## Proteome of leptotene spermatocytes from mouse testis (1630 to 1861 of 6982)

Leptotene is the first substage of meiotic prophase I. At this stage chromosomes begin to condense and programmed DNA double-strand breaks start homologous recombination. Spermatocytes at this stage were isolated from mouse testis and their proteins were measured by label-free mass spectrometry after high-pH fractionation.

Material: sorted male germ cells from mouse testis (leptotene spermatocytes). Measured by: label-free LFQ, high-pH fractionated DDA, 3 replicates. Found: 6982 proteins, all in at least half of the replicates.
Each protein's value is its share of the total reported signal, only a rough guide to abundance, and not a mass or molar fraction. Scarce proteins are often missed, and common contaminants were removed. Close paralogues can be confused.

Ubiquitin carboxyl-terminal hydrolase 48 (Usp48) [Q3V0C5]: 99 ppm; Steryl-sulfatase (Sts) [P50427]: 99 ppm; DnaJ homolog subfamily A member 1 (Dnaja1) [P63037]: 99 ppm; Unconventional myosin-Va (Myo5a) [Q99104]: 99 ppm; Adipose-secreted signaling protein (Adissp) [Q9D1K7]: 99 ppm; DmX-like protein 2 (Dmxl2) [Q8BPN8]: 99 ppm; U3 small nucleolar RNA-associated protein 4 homolog (Utp4) [Q8R2N2]: 99 ppm; Mediator of RNA polymerase II transcription subunit 1 (Med1) [Q925J9]: 99 ppm; Aldehyde dehydrogenase 1A1 (Aldh1a1) [P24549]: 99 ppm; Abasic site processing protein HMCES (Hmces) [Q8R1M0]: 99 ppm; U3 small nucleolar RNA-associated protein 18 homolog (Utp18) [Q5SSI6]: 99 ppm; Ribosome biogenesis protein BRX1 homolog (Brix1) [Q9DCA5]: 99 ppm.
ADP-ribosylation factor GTPase-activating protein 1 (Arfgap1) [Q9EPJ9]: 98 ppm; Y-box-binding protein 1 (Ybx1) [P62960]: 98 ppm; V-type proton ATPase subunit D (Atp6v1d) [P57746]: 98 ppm; Plasma membrane calcium-transporting ATPase 1 (Atp2b1) [G5E829]: 98 ppm; Saccharopine dehydrogenase-like oxidoreductase (Sccpdh) [Q8R127]: 98 ppm; ER membrane protein complex subunit 3 (Emc3) [Q99KI3]: 98 ppm; Casein kinase I isoform alpha (Csnk1a1) [Q8BK63]: 98 ppm; Large ribosomal subunit protein eL34 (Rpl34) [Q9D1R9]: 98 ppm; Very-long-chain 3-oxoacyl-CoA reductase (Hsd17b12) [O70503]: 98 ppm; Integrator complex subunit 6 (Ints6) [Q6PCM2]: 98 ppm; Iron-sulfur cluster co-chaperone protein HscB (Hscb) [Q8K3A0]: 98 ppm; Zinc finger protein ZPR1 (Zpr1) [Q62384]: 98 ppm.
Tudor domain-containing protein 1 (Tdrd1) [Q99MV1]: 97 ppm; Serine/threonine-protein kinase MARK2 (Mark2) [Q05512]: 97 ppm; Bystin (Bysl) [O54825]: 97 ppm; 26S proteasome non-ATPase regulatory subunit 9 (Psmd9) [Q9CR00]: 97 ppm; Serine/threonine-protein phosphatase 4 regulatory subunit 2 (Ppp4r2) [Q0VGB7]: 97 ppm; ADP-ribosylation factor-like protein 8A (Arl8a) [Q8VEH3]: 97 ppm; Lysine-specific demethylase 3A (Kdm3a) [Q6PCM1]: 97 ppm; Cytoplasmic dynein 2 heavy chain 1 (Dync2h1) [Q45VK7]: 97 ppm; Clathrin interactor 1 (Clint1) [Q99KN9]: 96 ppm; Serine/threonine-protein phosphatase 4 catalytic subunit (Ppp4c) [P97470]: 96 ppm; Small nuclear ribonucleoprotein E (Snrpe) [P62305]: 96 ppm; Tetratricopeptide repeat protein 4 (Ttc4) [Q8R3H9]: 96 ppm.
GA-binding protein alpha chain (Gabpa) [Q00422]: 96 ppm; Activating signal cointegrator 1 complex subunit 3 (Ascc3) [E9PZJ8]: 96 ppm; E3 ubiquitin-protein ligase RNF114 (Rnf114) [Q9ET26]: 96 ppm; Zinc-regulated GTPase metalloprotein activator 1 (Zng1) [Q8VEH6]: 95 ppm; Phosphatidylinositol-3,5-bisphosphate 3-phosphatase MTMR3 (Mtmr3) [Q8K296]: 95 ppm; Bromodomain-containing protein 2 (Brd2) [Q7JJ13]: 95 ppm; E3 ubiquitin-protein ligase RNF31 (Rnf31) [Q924T7]: 95 ppm; Tetratricopeptide repeat protein 27 (Ttc27) [Q8CD92]: 95 ppm; WD repeat domain phosphoinositide-interacting protein 2 (Wipi2) [Q80W47]: 95 ppm; Methionine aminopeptidase 1 (Metap1) [Q8BP48]: 95 ppm; Ubiquitin-protein ligase E3A (Ube3a) [O08759]: 95 ppm; Pre-mRNA-splicing factor SYF1 (Xab2) [Q9DCD2]: 95 ppm.
Delta(14)-sterol reductase LBR (Lbr) [Q3U9G9]: 95 ppm; Phosphoinositide 3-kinase regulatory subunit 4 (Pik3r4) [Q8VD65]: 94 ppm; ADP-ribose glycohydrolase OARD1 (Oard1) [Q8R5F3]: 94 ppm; Polyribonucleotide nucleotidyltransferase 1, mitochondrial (Pnpt1) [Q8K1R3]: 94 ppm; Condensin-2 complex subunit G2 (Ncapg2) [Q6DFV1]: 94 ppm; Protein bicaudal D homolog 2 (Bicd2) [Q921C5]: 94 ppm; Ribonuclease H2 subunit A (Rnaseh2a) [Q9CWY8]: 94 ppm; Mitochondrial import receptor subunit TOM22 homolog (Tomm22) [Q9CPQ3]: 94 ppm; 3-hydroxyisobutyrate dehydrogenase, mitochondrial (Hibadh) [Q99L13]: 94 ppm; Transcription initiation factor TFIID subunit 1 (Taf1) [Q80UV9]: 94 ppm; Histone acetyltransferase KAT7 (Kat7) [Q5SVQ0]: 94 ppm; Vesicle-associated membrane protein-associated protein B (Vapb) [Q9QY76]: 94 ppm.
ATPase family AAA domain-containing protein 5 (Atad5) [Q4QY64]: 94 ppm; Methyl-CpG-binding domain protein 3 (Mbd3) [Q9Z2D8]: 94 ppm; Uroporphyrinogen decarboxylase (Urod) [P70697]: 94 ppm; Dolichyl-diphosphooligosaccharide--protein glycosyltransferase subunit DAD1 (Dad1) [P61804]: 93 ppm; Kinesin-like protein KIF20B (Kif20b) [Q80WE4]: 93 ppm; Cytoplasmic dynein 1 intermediate chain 2 (Dync1i2) [O88487]: 93 ppm; 14 kDa phosphohistidine phosphatase (Phpt1) [Q9DAK9]: 93 ppm; p21-activated protein kinase-interacting protein 1 (Pak1ip1) [Q9DCE5]: 93 ppm; Histone-lysine N-methyltransferase EHMT1 (Ehmt1) [Q5DW34]: 93 ppm; Testis-expressed protein 12 (Tex12) [Q9CR81]: 93 ppm; RalBP1-associated Eps domain-containing protein 1 (Reps1) [O54916]: 93 ppm; Serine/threonine-protein kinase 4 (Stk4) [Q9JI11]: 93 ppm.
Heterogeneous nuclear ribonucleoprotein U-like protein 2 (Hnrnpul2) [Q00PI9]: 93 ppm; Structural maintenance of chromosomes protein 6 (Smc6) [Q924W5]: 93 ppm; Magnesium-dependent phosphatase 1 (Mdp1) [Q9D967]: 93 ppm; NADH dehydrogenase [ubiquinone] 1 alpha subcomplex subunit 12 (Ndufa12) [Q7TMF3]: 93 ppm; Apoptosis regulator BAX (Bax) [Q07813]: 93 ppm; SH2/SH3 adapter protein Nck1 (Nck1) [Q99M51]: 92 ppm; Microtubule-actin cross-linking factor 1, isoforms 1/2/3/4 (Macf1) [Q9QXZ0]: 92 ppm; ATP-dependent RNA helicase DDX3Y (Ddx3y) [Q62095]: 92 ppm; AT-rich interactive domain-containing protein 1A (Arid1a) [A2BH40]: 92 ppm; Doublesex- and mab-3-related transcription factor B1 (Dmrtb1) [A2A9I7]: 92 ppm; YTH domain-containing protein 1 (Ythdc1) [E9Q5K9]: 92 ppm; Cation-dependent mannose-6-phosphate receptor (M6pr) [P24668]: 92 ppm.
Cysteine protease ATG4B (Atg4b) [Q8BGE6]: 92 ppm; GPI-anchor transamidase component PIGT (Pigt) [Q8BXQ2]: 92 ppm; E3 ubiquitin-protein ligase RING2 (Rnf2) [Q9CQJ4]: 92 ppm; TRIO and F-actin-binding protein (Triobp) [Q99KW3]: 92 ppm; V-type proton ATPase subunit F (Atp6v1f) [Q9D1K2]: 92 ppm; Integrator complex subunit 3 (Ints3) [Q7TPD0]: 92 ppm; AP-2 complex subunit sigma (Ap2s1) [P62743]: 91 ppm; Ceramide transfer protein (Cert1) [Q9EQG9]: 91 ppm; Serine/threonine-protein kinase Nek1 (Nek1) [P51954]: 91 ppm; RNA-binding protein 28 (Rbm28) [Q8CGC6]: 91 ppm; ATPase MORC2A (Morc2a) [Q69ZX6]: 91 ppm; Protein transport protein Sec16A (Sec16a) [E9QAT4]: 91 ppm.
Protein canopy homolog 4 (Cnpy4) [Q8BQ47]: 91 ppm; Thymidylate synthase (Tyms) [P07607]: 91 ppm; HSPB1-associated protein 1 (Hspbap1) [Q8BK58]: 91 ppm; Xaa-Pro dipeptidase (Pepd) [Q11136]: 91 ppm; Meiotic recombination protein DMC1/LIM15 homolog (Dmc1) [Q61880]: 91 ppm; THO complex subunit 5 homolog (Thoc5) [Q8BKT7]: 91 ppm; Guanine nucleotide-binding protein-like 3 (Gnl3) [Q8CI11]: 91 ppm; ATP-dependent RNA helicase TDRD9 (Tdrd9) [Q14BI7]: 91 ppm; Pumilio homolog 1 (Pum1) [Q80U78]: 91 ppm; NudC domain-containing protein 1 (Nudcd1) [Q6PIP5]: 91 ppm; RNA helicase Mov10l1 (Mov10l1) [Q99MV5]: 91 ppm; Vacuolar protein sorting-associated protein 4A (Vps4a) [Q8VEJ9]: 91 ppm.
N-alpha-acetyltransferase 11 (Naa11) [Q3UX61]: 91 ppm; U6 snRNA-associated Sm-like protein LSm3 (Lsm3) [P62311]: 90 ppm; RNA 3'-terminal phosphate cyclase-like protein (Rcl1) [Q9JJT0]: 90 ppm; Alanyl-tRNA editing protein Aarsd1 (Aarsd1) [Q3THG9]: 90 ppm; Nuclear pore complex protein Nup85 (Nup85) [Q8R480]: 90 ppm; Hyaluronan mediated motility receptor (Hmmr) [Q00547]: 90 ppm; Ubiquitin carboxyl-terminal hydrolase 39 (Usp39) [Q3TIX9]: 90 ppm; tRNA pseudouridine synthase Pus10 (Pus10) [Q9D3U0]: 90 ppm; Microtubule-associated protein 1S (Map1s) [Q8C052]: 90 ppm; Nuclear receptor coactivator 5 (Ncoa5) [Q91W39]: 90 ppm; Set1/Ash2 histone methyltransferase complex subunit ASH2 (Ash2l) [Q91X20]: 90 ppm; Formin-like protein 3 (Fmnl3) [Q6ZPF4]: 90 ppm.
FAS-associated factor 2 (Faf2) [Q3TDN2]: 90 ppm; WD repeat-containing protein 44 (Wdr44) [Q6NVE8]: 90 ppm; Ral GTPase-activating protein subunit beta (Ralgapb) [Q8BQZ4]: 90 ppm; DNA repair protein RAD51 homolog 1 (Rad51) [Q08297]: 89 ppm; Tricarboxylate transport protein, mitochondrial (Slc25a1) [Q8JZU2]: 89 ppm; Aldehyde dehydrogenase, mitochondrial (Aldh2) [P47738]: 89 ppm; Myosin phosphatase Rho-interacting protein (Mprip) [P97434]: 89 ppm; HEAT repeat-containing protein 3 (Heatr3) [Q8BQM4]: 89 ppm; Protein transport protein Sec61 subunit alpha isoform 1 (Sec61a1) [P61620]: 89 ppm; Phosphatidylinositol 3-kinase catalytic subunit type 3 (Pik3c3) [Q6PF93]: 89 ppm; Tyrosine-protein phosphatase non-receptor type 11 (Ptpn11) [P35235]: 89 ppm; HBS1-like protein (Hbs1l) [Q69ZS7]: 89 ppm.
Tyrosyl-DNA phosphodiesterase 1 (Tdp1) [Q8BJ37]: 89 ppm; ATP-dependent RNA helicase DDX50 (Ddx50) [Q99MJ9]: 89 ppm; BH3-interacting domain death agonist (Bid) [P70444]: 88 ppm; Delta-1-pyrroline-5-carboxylate dehydrogenase, mitochondrial (Aldh4a1) [Q8CHT0]: 88 ppm; Nucleolar protein 16 (Nop16) [Q9CPT5]: 88 ppm; Nucleoporin p58/p45 (Nup58) [Q8R332]: 88 ppm; Cysteine and histidine-rich domain-containing protein 1 (Chordc1) [Q9D1P4]: 88 ppm; Citron Rho-interacting kinase (Cit) [P49025]: 88 ppm; G kinase-anchoring protein 1 (Gkap1) [Q9JMB0]: 88 ppm; Nucleolar protein 9 (Nop9) [Q8BMC4]: 88 ppm; Eukaryotic initiation factor 4A-II (Eif4a2) [P10630]: 88 ppm; Transportin-3 (Tnpo3) [Q6P2B1]: 88 ppm.
Rho GTPase-activating protein 5 (Arhgap5) [P97393]: 88 ppm; Signal transducer and activator of transcription 1 (Stat1) [P42225]: 88 ppm; Chloride intracellular channel protein 4 (Clic4) [Q9QYB1]: 88 ppm; Protein SET (Set) [Q9EQU5]: 88 ppm; Ras-related protein Rab-10 (Rab10) [P61027]: 87 ppm; KRR1 small subunit processome component homolog (Krr1) [Q8BGA5]: 87 ppm; DCC-interacting protein 13-alpha (Appl1) [Q8K3H0]: 87 ppm; Mediator of RNA polymerase II transcription subunit 17 (Med17) [Q8VCD5]: 87 ppm; DDB1- and CUL4-associated factor 13 (Dcaf13) [Q6PAC3]: 87 ppm; Unconventional myosin-IXa (Myo9a) [Q8C170]: 87 ppm; Clustered mitochondria protein homolog (Cluh) [Q5SW19]: 86 ppm; E3 UFM1-protein ligase 1 (Ufl1) [Q8CCJ3]: 86 ppm.
Epithelial splicing regulatory protein 1 (Esrp1) [Q3US41]: 86 ppm; Sorbitol dehydrogenase (Sord) [Q64442]: 86 ppm; UBX domain-containing protein 4 (Ubxn4) [Q8VCH8]: 86 ppm; Spermatogenesis-associated serine-rich protein 2 (Spats2) [Q8K1N4]: 86 ppm; Sodium/potassium-transporting ATPase subunit alpha-1 (Atp1a1) [Q8VDN2]: 86 ppm; DNA polymerase delta subunit 3 (Pold3) [Q9EQ28]: 86 ppm; B-cell receptor-associated protein 29 (Bcap29) [Q61334]: 86 ppm; mRNA cap guanine-N(7) methyltransferase (Rnmt) [Q9D0L8]: 86 ppm; NFATC2-interacting protein (Nfatc2ip) [O09130]: 86 ppm; Lysophospholipase D GDPD1 (Gdpd1) [Q9CRY7]: 86 ppm; Cleavage stimulation factor subunit 2 tau variant (Cstf2t) [Q8C7E9]: 86 ppm; Mediator of RNA polymerase II transcription subunit 4 (Med4) [Q9CQA5]: 86 ppm.
Ubiquitin carboxyl-terminal hydrolase 3 (Usp3) [Q91W36]: 86 ppm; Mitotic checkpoint serine/threonine-protein kinase BUB1 (Bub1) [O08901]: 86 ppm; Methionine synthase (Mtr) [A6H5Y3]: 86 ppm; Small ribosomal subunit protein mS29 (Dap3) [Q9ER88]: 86 ppm; U1 small nuclear ribonucleoprotein C (Snrpc) [Q62241]: 86 ppm; Splicing factor 3B subunit 4 (Sf3b4) [Q8QZY9]: 86 ppm; Replication factor C subunit 1 (Rfc1) [P35601]: 86 ppm; DNA-directed RNA polymerase II subunit RPB3 (Polr2c) [P97760]: 86 ppm; Autophagy-related protein 2 homolog B (Atg2b) [Q80XK6]: 85 ppm; Caspase-2 (Casp2) [P29594]: 85 ppm; mRNA-capping enzyme (Rngtt) [O55236]: 85 ppm; Cleavage and polyadenylation specificity factor subunit 7 (Cpsf7) [Q8BTV2]: 85 ppm.
Nischarin (Nisch) [Q80TM9]: 85 ppm; SUN domain-containing protein 1 (Sun1) [Q9D666]: 85 ppm; CCAAT/enhancer-binding protein zeta (Cebpz) [P53569]: 85 ppm; HEAT repeat-containing protein 5B (Heatr5b) [Q8C547]: 84 ppm; Cytoplasmic aconitate hydratase (Aco1) [P28271]: 84 ppm; NADH dehydrogenase [ubiquinone] 1 alpha subcomplex subunit 13 (Ndufa13) [Q9ERS2]: 84 ppm; WD repeat-containing protein 75 (Wdr75) [Q3U821]: 84 ppm; Caspase recruitment domain-containing protein 11 (Card11) [Q8CIS0]: 84 ppm; Ubiquitin-conjugating enzyme E2 Z (Ube2z) [Q3UE37]: 84 ppm; Origin recognition complex subunit 2 (Orc2) [Q60862]: 84 ppm; Dihydrolipoyllysine-residue succinyltransferase component of 2-oxoglutarate dehydrogenase complex, mitochondrial (Dlst) [Q9D2G2]: 84 ppm; Mitogen-activated protein kinase 9 (Mapk9) [Q9WTU6]: 84 ppm.
Kinesin-like protein KIF22 (Kif22) [Q3V300]: 84 ppm; Sorting nexin-6 (Snx6) [Q6P8X1]: 84 ppm; Poly(A)-specific ribonuclease PARN (Parn) [Q8VDG3]: 83 ppm; Bromodomain-containing protein 3 (Brd3) [Q8K2F0]: 83 ppm; Tubulin polymerization-promoting protein family member 3 (Tppp3) [Q9CRB6]: 83 ppm; Integrin beta-1 (Itgb1) [P09055]: 83 ppm; U3 small nucleolar ribonucleoprotein protein IMP4 (Imp4) [Q8VHZ7]: 83 ppm; E3 ubiquitin-protein ligase TRIM33 (Trim33) [Q99PP7]: 83 ppm; GRB10-interacting GYF protein 1 (Gigyf1) [Q99MR1]: 83 ppm; ATP-dependent RNA helicase DDX24 (Ddx24) [Q9ESV0]: 83 ppm; Histone-lysine N-methyltransferase SUV39H1 (Suv39h1) [O54864]: 83 ppm; Vacuolar protein sorting-associated protein 33B (Vps33b) [P59016]: 83 ppm.
N-terminal kinase-like protein (Scyl1) [Q9EQC5]: 83 ppm; ATP-dependent RNA helicase SUPV3L1, mitochondrial (Supv3l1) [Q80YD1]: 83 ppm; BRCA1-associated protein (Brap) [Q99MP8]: 83 ppm; Cyclin-dependent kinase 13 (Cdk13) [Q69ZA1]: 83 ppm; Deoxyhypusine hydroxylase (Dohh) [Q99LN9]: 83 ppm; Treacle protein (Tcof1) [O08784]: 83 ppm; Vacuolar protein-sorting-associated protein 25 (Vps25) [Q9CQ80]: 83 ppm; Tumor susceptibility gene 101 protein (Tsg101) [Q61187]: 83 ppm; Periodic tryptophan protein 2 homolog (Pwp2) [Q8BU03]: 82 ppm; Zinc finger CCCH domain-containing protein 18 (Zc3h18) [Q0P678]: 82 ppm; Maternal embryonic leucine zipper kinase (Melk) [Q61846]: 82 ppm; Guanylate kinase (Guk1) [Q64520]: 82 ppm.
G-rich sequence factor 1 (Grsf1) [Q8C5Q4]: 82 ppm; Ankyrin repeat, SAM and basic leucine zipper domain-containing protein 1 (Asz1) [Q8VD46]: 82 ppm; MICOS complex subunit Mic27 (Apool) [Q78IK4]: 82 ppm; Transmembrane 9 superfamily member 2 (Tm9sf2) [P58021]: 82 ppm; Glomulin (Glmn) [Q8BZM1]: 82 ppm; COP9 signalosome complex subunit 7a (Cops7a) [Q9CZ04]: 82 ppm; FK506-binding protein 15 (Fkbp15) [Q6P9Q6]: 81 ppm; U3 small nucleolar RNA-associated protein 14 homolog A (Utp14a) [Q640M1]: 81 ppm; Ubiquitin carboxyl-terminal hydrolase 28 (Usp28) [Q5I043]: 81 ppm; Guanine nucleotide-binding protein subunit alpha-11 (Gna11) [P21278]: 81 ppm; NADPH-dependent 3-demethoxyubiquinone 3-hydroxylase, mitochondrial (Coq7) [P97478]: 81 ppm; Ral GTPase-activating protein subunit alpha-2 (Ralgapa2) [A3KGS3]: 81 ppm.
RNA-binding protein 26 (Rbm26) [Q6NZN0]: 81 ppm; ATP synthase F(0) complex subunit g, mitochondrial (Atp5mg) [Q9CPQ8]: 81 ppm; Phospholipid hydroperoxide glutathione peroxidase GPX4 (Gpx4) [O70325]: 81 ppm; Glucose-6-phosphate 1-dehydrogenase X (G6pdx) [Q00612]: 81 ppm.